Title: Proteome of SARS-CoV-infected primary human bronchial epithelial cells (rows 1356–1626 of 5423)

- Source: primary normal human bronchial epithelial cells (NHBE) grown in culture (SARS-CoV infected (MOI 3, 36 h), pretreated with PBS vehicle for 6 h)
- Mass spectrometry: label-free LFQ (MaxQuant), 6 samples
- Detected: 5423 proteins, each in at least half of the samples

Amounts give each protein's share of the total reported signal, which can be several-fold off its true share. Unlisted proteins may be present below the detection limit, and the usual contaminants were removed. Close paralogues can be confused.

- PTGS2 (Prostaglandin G/H synthase 2) — 78 ppm
- SH3GL1 (Endophilin-A2) — 78 ppm
- SF1 (Splicing factor 1) — 78 ppm
- AP1G1 (AP-1 complex subunit gamma-1) — 78 ppm
- GGH (Gamma-glutamyl hydrolase) — 77 ppm
- PITPNA (Phosphatidylinositol transfer protein alpha isoform) — 77 ppm
- SH3BGRL (Adapter SH3BGRL) — 77 ppm
- DHCR24 (Delta(24)-sterol reductase) — 76 ppm
- ETFB (Electron transfer flavoprotein subunit beta) — 76 ppm
- S100A4 (Protein S100-A4) — 76 ppm
- HECTD1 (E3 ubiquitin-protein ligase HECTD1) — 76 ppm
- PDIA5 (Protein disulfide-isomerase A5) — 76 ppm
- RPL34 (Large ribosomal subunit protein eL34) — 76 ppm
- DDX42 (ATP-dependent RNA helicase DDX42) — 76 ppm
- GBA1 (Lysosomal acid glucosylceramidase) — 76 ppm
- EXOC4 (Exocyst complex component 4) — 76 ppm
- THOP1 (Thimet oligopeptidase) — 76 ppm
- FAM98A (Protein FAM98A) — 75 ppm
- RDH11 (Retinol dehydrogenase 11) — 75 ppm
- SRRT (Serrate RNA effector molecule homolog) — 75 ppm
- NDUFA9 (NADH dehydrogenase [ubiquinone] 1 alpha subcomplex subunit 9, mitochondrial) — 75 ppm
- SCRIB (Protein scribble homolog) — 75 ppm
- PLAA (Phospholipase A-2-activating protein) — 75 ppm
- GCLC (Glutamate--cysteine ligase catalytic subunit) — 75 ppm
- RCN2 (Reticulocalbin-2) — 75 ppm
- MCTS1 (Malignant T-cell-amplified sequence 1) — 75 ppm
- ITGB6 (Integrin beta-6) — 75 ppm
- BTF3L4 (Transcription factor BTF3 homolog 4) — 74 ppm
- PAWR (PRKC apoptosis WT1 regulator protein) — 74 ppm
- FERMT1 (Fermitin family homolog 1) — 74 ppm
- AGRN (Agrin) — 74 ppm
- CNPY2 (Protein canopy homolog 2) — 74 ppm
- ETF1 (Eukaryotic peptide chain release factor subunit 1) — 74 ppm
- SF3A2 (Splicing factor 3A subunit 2) — 74 ppm
- SNRPD1 (Small nuclear ribonucleoprotein Sm D1) — 74 ppm
- NRBP1 (Nuclear receptor-binding protein) — 74 ppm
- SEC24B (Protein transport protein Sec24B) — 74 ppm
- GUK1 (Guanylate kinase) — 74 ppm
- HYPK (Huntingtin-interacting protein K) — 73 ppm
- GFUS (GDP-L-fucose synthase) — 73 ppm
- REEP5 (Receptor expression-enhancing protein 5) — 73 ppm
- NIT2 (Omega-amidase NIT2) — 73 ppm
- RAB5C (Ras-related protein Rab-5C) — 73 ppm
- SH3BP1 (SH3 domain-binding protein 1) — 73 ppm
- SUN1 (SUN domain-containing protein 1) — 73 ppm
- SUGT1 (Protein SGT1 homolog) — 73 ppm
- UBE2Z (Ubiquitin-conjugating enzyme E2 Z) — 73 ppm
- VPS4A (Vacuolar protein sorting-associated protein 4A) — 73 ppm
- ATP6V1D (V-type proton ATPase subunit D) — 73 ppm
- STRN3 (Striatin-3) — 72 ppm
- GOLGA2 (Golgin subfamily A member 2) — 72 ppm
- RELA (Transcription factor p65) — 72 ppm
- CEP170 (Centrosomal protein of 170 kDa) — 72 ppm
- ALDH3A2 (Aldehyde dehydrogenase family 3 member A2) — 72 ppm
- GPS1 (COP9 signalosome complex subunit 1) — 72 ppm
- AGK (Acylglycerol kinase, mitochondrial) — 72 ppm
- TINAGL1 (Tubulointerstitial nephritis antigen-like) — 72 ppm
- PPP1R14B (Protein phosphatase 1 regulatory subunit 14B) — 71 ppm
- IFITM3 (Interferon-induced transmembrane protein 3) — 71 ppm
- CYP2S1 (Cytochrome P450 2S1) — 71 ppm
- PI3 (Elafin) — 71 ppm
- EXOC1 (Exocyst complex component 1) — 71 ppm
- C1QBP (Complement component 1 Q subcomponent-binding protein, mitochondrial) — 71 ppm
- BUB3 (Mitotic checkpoint protein BUB3) — 71 ppm
- RAB9A (Ras-related protein Rab-9A) — 71 ppm
- KLK6 (Kallikrein-6) — 71 ppm
- ITPKC (Inositol-trisphosphate 3-kinase C) — 70 ppm
- ATP5PF (ATP synthase peripheral stalk subunit F6, mitochondrial) — 70 ppm
- RAB3GAP2 (Rab3 GTPase-activating protein non-catalytic subunit) — 70 ppm
- ARHGEF5 (Rho guanine nucleotide exchange factor 5) — 70 ppm
- RER1 (Protein RER1) — 70 ppm
- CPA1 (Carboxypeptidase A1) — 70 ppm
- TPMT (Thiopurine S-methyltransferase) — 70 ppm
- CAT (Catalase) — 70 ppm
- COPZ1 (Coatomer subunit zeta-1) — 70 ppm
- NUP205 (Nuclear pore complex protein Nup205) — 70 ppm
- TBCB (Tubulin-folding cofactor B) — 69 ppm
- FUS (RNA-binding protein FUS) — 69 ppm
- TOM1L2 (TOM1-like protein 2) — 69 ppm
- PPP1R7 (Protein phosphatase 1 regulatory subunit 7) — 69 ppm
- ADSL (Adenylosuccinate lyase) — 69 ppm
- CAVIN3 (Caveolae-associated protein 3) — 69 ppm
- STAM (Signal transducing adapter molecule 1) — 69 ppm
- MYO1D (Unconventional myosin-Id) — 69 ppm
- NHSL3 (NHS-like protein 3) — 69 ppm
- NUP107 (Nuclear pore complex protein Nup107) — 69 ppm
- HAGH (Hydroxyacylglutathione hydrolase, mitochondrial) — 69 ppm
- GAA (Lysosomal alpha-glucosidase) — 69 ppm
- GALNT2 (Polypeptide N-acetylgalactosaminyltransferase 2) — 69 ppm
- AIFM1 (Apoptosis-inducing factor 1, mitochondrial) — 69 ppm
- IPO4 (Importin-4) — 68 ppm
- OVCA2 (Esterase OVCA2) — 68 ppm
- PSME4 (Proteasome activator complex subunit 4) — 68 ppm
- ARSA (Arylsulfatase A) — 68 ppm
- PAICS (Bifunctional phosphoribosylaminoimidazole carboxylase/phosphoribosylaminoimidazole succinocarboxamide synthetase) — 68 ppm
- UQCRQ (Cytochrome b-c1 complex subunit 8) — 68 ppm
- FBXO2 (F-box only protein 2) — 68 ppm
- VAMP3 (Vesicle-associated membrane protein 3) — 68 ppm
- MAP4K4 (Mitogen-activated protein kinase kinase kinase kinase 4) — 68 ppm
- GLG1 (Golgi apparatus protein 1) — 68 ppm
- EMC1 (ER membrane protein complex subunit 1) — 68 ppm
- STAMBP (STAM-binding protein) — 67 ppm
- AP2M1 (AP-2 complex subunit mu) — 67 ppm
- SYNPO (Synaptopodin) — 67 ppm
- NAE1 (NEDD8-activating enzyme E1 regulatory subunit) — 67 ppm
- PTK2 (Focal adhesion kinase 1) — 67 ppm
- PDLIM2 (PDZ and LIM domain protein 2) — 67 ppm
- CLUH (Clustered mitochondria protein homolog) — 67 ppm
- SNRPG/SNRPGP15 (Small nuclear ribonucleoprotein G) — 67 ppm
- DNAJC5 (DnaJ homolog subfamily C member 5) — 67 ppm
- KRAS (GTPase KRas) — 67 ppm
- HNRNPH2 (Heterogeneous nuclear ribonucleoprotein H2) — 67 ppm
- ARPP19 (cAMP-regulated phosphoprotein 19) — 67 ppm
- LIMS1 (LIM and senescent cell antigen-like-containing domain protein 1) — 66 ppm
- EIF1AX/EIF1AY (Eukaryotic translation initiation factor 1A, X-chromosomal) — 66 ppm
- CHP1 (Calcineurin B homologous protein 1) — 66 ppm
- ABLIM1 (Actin-binding LIM protein 1) — 66 ppm
- UBQLN2 (Ubiquilin-2) — 66 ppm
- ADSS2 (Adenylosuccinate synthetase isozyme 2) — 66 ppm
- SEC63 (Translocation protein SEC63 homolog) — 66 ppm
- NUMB (Protein numb homolog) — 66 ppm
- LONP1 (Lon protease homolog, mitochondrial) — 66 ppm
- SLC16A1 (Monocarboxylate transporter 1) — 65 ppm
- HDGFL2 (Hepatoma-derived growth factor-related protein 2) — 65 ppm
- DNAJC7 (DnaJ homolog subfamily C member 7) — 65 ppm
- PRKAR2A (cAMP-dependent protein kinase type II-alpha regulatory subunit) — 65 ppm
- SNCG (Gamma-synuclein) — 65 ppm
- ADAM10 (Disintegrin and metalloproteinase domain-containing protein 10) — 65 ppm
- KIF1C (Kinesin-like protein KIF1C) — 65 ppm
- RTCA (RNA 3'-terminal phosphate cyclase) — 65 ppm
- RHCG (Ammonium transporter Rh type C) — 65 ppm
- DRG1 (Developmentally-regulated GTP-binding protein 1) — 65 ppm
- LRP1 (Prolow-density lipoprotein receptor-related protein 1) — 65 ppm
- EPHX1 (Epoxide hydrolase 1) — 65 ppm
- TNPO2 (Transportin-2) — 65 ppm
- NDUFV1 (NADH dehydrogenase [ubiquinone] flavoprotein 1, mitochondrial) — 64 ppm
- AFAP1L2 (Actin filament-associated protein 1-like 2) — 64 ppm
- PSMA4 (Proteasome subunit alpha type-4) — 64 ppm
- RETSAT (All-trans-retinol 13,14-reductase) — 64 ppm
- IRF2BP2 (Interferon regulatory factor 2-binding protein 2) — 64 ppm
- AKR7A2 (Aflatoxin B1 aldehyde reductase member 2) — 64 ppm
- ABHD14B (Putative protein-lysine deacylase ABHD14B) — 64 ppm
- STUB1 (E3 ubiquitin-protein ligase CHIP) — 64 ppm
- TXNDC12 (Thioredoxin domain-containing protein 12) — 64 ppm
- GNAS (Guanine nucleotide-binding protein G(s) subunit alpha isoforms short) — 64 ppm
- NDUFA8 (NADH dehydrogenase [ubiquinone] 1 alpha subcomplex subunit 8) — 64 ppm
- ARFGEF1 (Brefeldin A-inhibited guanine nucleotide-exchange protein 1) — 64 ppm
- ERC1 (ELKS/Rab6-interacting/CAST family member 1) — 64 ppm
- CHMP1B (Charged multivesicular body protein 1b) — 64 ppm
- EIF4A2 (Eukaryotic initiation factor 4A-II) — 64 ppm
- ACOX3 (Peroxisomal acyl-coenzyme A oxidase 3) — 64 ppm
- TTC1 (Tetratricopeptide repeat protein 1) — 63 ppm
- BPNT1 (3'(2'),5'-bisphosphate nucleotidase 1) — 63 ppm
- CNP (2',3'-cyclic-nucleotide 3'-phosphodiesterase) — 63 ppm
- CAMSAP2 (Calmodulin-regulated spectrin-associated protein 2) — 63 ppm
- CYB5A (Cytochrome b5) — 63 ppm
- VPS28 (Vacuolar protein sorting-associated protein 28 homolog) — 63 ppm
- PCYT1A (Choline-phosphate cytidylyltransferase A) — 63 ppm
- CSNK2A2 (Casein kinase II subunit alpha') — 63 ppm
- MVK (Mevalonate kinase) — 63 ppm
- ATP6V0D1 (V-type proton ATPase subunit d 1) — 63 ppm
- GIT1 (ARF GTPase-activating protein GIT1) — 63 ppm
- CYC1 (Cytochrome c1, heme protein, mitochondrial) — 63 ppm
- RAB32 (Ras-related protein Rab-32) — 63 ppm
- MTOR (Serine/threonine-protein kinase mTOR) — 63 ppm
- CD9 (CD9 antigen) — 63 ppm
- GMPPB (Mannose-1-phosphate guanylyltransferase catalytic subunit beta) — 63 ppm
- PSME3 (Proteasome activator complex subunit 3) — 62 ppm
- ALDH16A1 (Aldehyde dehydrogenase family 16 member A1) — 62 ppm
- ABRACL (Costars family protein ABRACL) — 62 ppm
- NUP155 (Nuclear pore complex protein Nup155) — 62 ppm
- CAMK2D (Calcium/calmodulin-dependent protein kinase type II subunit delta) — 62 ppm
- UFD1 (Ubiquitin recognition factor in ER-associated degradation protein 1) — 62 ppm
- EML4 (Echinoderm microtubule-associated protein-like 4) — 62 ppm
- ARMT1 (Damage-control phosphatase ARMT1) — 62 ppm
- NUDT21 (Cleavage and polyadenylation specificity factor subunit 5) — 62 ppm
- KIAA1671 (Uncharacterized protein KIAA1671) — 62 ppm
- PGRMC2 (Membrane-associated progesterone receptor component 2) — 62 ppm
- OSTF1 (Osteoclast-stimulating factor 1) — 62 ppm
- SIPA1L3 (Signal-induced proliferation-associated 1-like protein 3) — 61 ppm
- SH3KBP1 (SH3 domain-containing kinase-binding protein 1) — 61 ppm
- GSK3B (Glycogen synthase kinase-3 beta) — 61 ppm
- SHC1 (SHC-transforming protein 1) — 61 ppm
- PPM1F (Protein phosphatase 1F) — 61 ppm
- TNS4 (Tensin-4) — 61 ppm
- CROCC (Rootletin) — 61 ppm
- PPP3R1 (Calcineurin subunit B type 1) — 61 ppm
- CSNK2B (Casein kinase II subunit beta) — 61 ppm
- SRP9 (Signal recognition particle 9 kDa protein) — 61 ppm
- NEDD8 (Ubiquitin-like protein NEDD8) — 61 ppm
- TANC1 (Protein TANC1) — 61 ppm
- SSH3 (Protein phosphatase Slingshot homolog 3) — 61 ppm
- STX16 (Syntaxin-16) — 61 ppm
- HTRA1 (Serine protease HTRA1) — 60 ppm
- ROCK1 (Rho-associated protein kinase 1) — 60 ppm
- HM13 (Signal peptide peptidase) — 60 ppm
- GLTP (Glycolipid transfer protein) — 60 ppm
- SEC61B (Protein transport protein Sec61 subunit beta) — 60 ppm
- RAB31 (Ras-related protein Rab-31) — 60 ppm
- S100A12 (Protein S100-A12) — 60 ppm
- SERPINB8 (Serpin B8) — 60 ppm
- RAB8A (Ras-related protein Rab-8A) — 60 ppm
- TBL2 (Transducin beta-like protein 2) — 60 ppm
- MAPK3 (Mitogen-activated protein kinase 3) — 60 ppm
- PAK4 (Serine/threonine-protein kinase PAK 4) — 60 ppm
- DDX21 (Nucleolar RNA helicase 2) — 60 ppm
- PNN (Pinin) — 60 ppm
- LIMK2 (LIM domain kinase 2) — 59 ppm
- TTN (Titin) — 59 ppm
- DTD1 (D-aminoacyl-tRNA deacylase 1) — 59 ppm
- ZMPSTE24 (CAAX prenyl protease 1 homolog) — 59 ppm
- SUCLA2 (Succinate--CoA ligase [ADP-forming] subunit beta, mitochondrial) — 59 ppm
- NDUFS3 (NADH dehydrogenase [ubiquinone] iron-sulfur protein 3, mitochondrial) — 59 ppm
- LRRFIP2 (Leucine-rich repeat flightless-interacting protein 2) — 59 ppm
- SLC20A2 (Sodium-dependent phosphate transporter 2) — 59 ppm
- STT3B (Dolichyl-diphosphooligosaccharide--protein glycosyltransferase subunit STT3B) — 59 ppm
- NBEAL2 (Neurobeachin-like protein 2) — 59 ppm
- FGD6 (FYVE, RhoGEF and PH domain-containing protein 6) — 59 ppm
- NPTN (Neuroplastin) — 59 ppm
- OCIAD1 (OCIA domain-containing protein 1) — 59 ppm
- FADS2 (Acyl-CoA 6-desaturase) — 59 ppm
- TP53I3 (Quinone oxidoreductase PIG3) — 59 ppm
- RIC8A (Chaperone Ric-8A) — 59 ppm
- AGR2 (Anterior gradient protein 2 homolog) — 59 ppm
- PIN1 (Peptidyl-prolyl cis-trans isomerase NIMA-interacting 1) — 59 ppm
- DYNLRB1 (Dynein light chain roadblock-type 1) — 58 ppm
- DDR1 (Epithelial discoidin domain-containing receptor 1) — 58 ppm
- EXOC7 (Exocyst complex component 7) — 58 ppm
- GOPC (Golgi-associated PDZ and coiled-coil motif-containing protein) — 58 ppm
- PRKACB (cAMP-dependent protein kinase catalytic subunit beta) — 58 ppm
- HACD2 (Very-long-chain (3R)-3-hydroxyacyl-CoA dehydratase 2) — 58 ppm
- ADAMTS1 (A disintegrin and metalloproteinase with thrombospondin motifs 1) — 58 ppm
- TUBG1/TUBG2 (Tubulin gamma-1 chain) — 58 ppm
- HDAC1 (Histone deacetylase 1) — 58 ppm
- PTPRK (Receptor-type tyrosine-protein phosphatase kappa) — 58 ppm
- PRSS8 (Prostasin) — 58 ppm
- AP1M1 (AP-1 complex subunit mu-1) — 58 ppm
- GBP1 (Guanylate-binding protein 1) — 58 ppm
- CCDC6 (Coiled-coil domain-containing protein 6) — 58 ppm
- RPS24 (Small ribosomal subunit protein eS24) — 58 ppm
- PATL1 (Protein PAT1 homolog 1) — 58 ppm
- EIF1/EIF1B (Eukaryotic translation initiation factor 1) — 57 ppm
- COX6A1 (Cytochrome c oxidase subunit 6A1, mitochondrial) — 57 ppm
- ENOPH1 (Enolase-phosphatase E1) — 57 ppm
- NOP58 (Nucleolar protein 58) — 57 ppm
- TCERG1 (Transcription elongation regulator 1) — 57 ppm
- MYH14 (Myosin-14) — 57 ppm
- SYPL1 (Synaptophysin-like protein 1) — 57 ppm
- HMGN2/HMGN3 (Non-histone chromosomal protein HMG-17) — 57 ppm
- CERT1 (Ceramide transfer protein) — 57 ppm
- CORO1A (Coronin-1A) — 57 ppm
- SKIC8 (Superkiller complex protein 8) — 57 ppm
- RBM8A (RNA-binding protein 8A) — 57 ppm
- ARHGAP17 (Rho GTPase-activating protein 17) — 57 ppm
- DNAJC10 (DnaJ homolog subfamily C member 10) — 57 ppm
- CPD (Carboxypeptidase D) — 57 ppm
- SLIRP (SRA stem-loop-interacting RNA-binding protein, mitochondrial) — 57 ppm
- STK10 (Serine/threonine-protein kinase 10) — 56 ppm
- MYO5A (Unconventional myosin-Va) — 56 ppm
- RECQL (ATP-dependent DNA helicase Q1) — 56 ppm
- PRR14L (Protein PRR14L) — 56 ppm
- SRP54 (Signal recognition particle subunit SRP54) — 56 ppm
- PPP2R5D (Serine/threonine-protein phosphatase 2A 56 kDa regulatory subunit delta isoform) — 56 ppm
- RAB11FIP5 (Rab11 family-interacting protein 5) — 56 ppm
- PSMB8 (Proteasome subunit beta type-8) — 56 ppm
- HSD17B12 (Very-long-chain 3-oxoacyl-CoA reductase) — 56 ppm
- TXLNA (Alpha-taxilin) — 56 ppm
- DKC1 (H/ACA ribonucleoprotein complex subunit DKC1) — 56 ppm
- WDR44 (WD repeat-containing protein 44) — 56 ppm
- CTSA (Lysosomal protective protein) — 56 ppm
- USP15 (Ubiquitin carboxyl-terminal hydrolase 15) — 56 ppm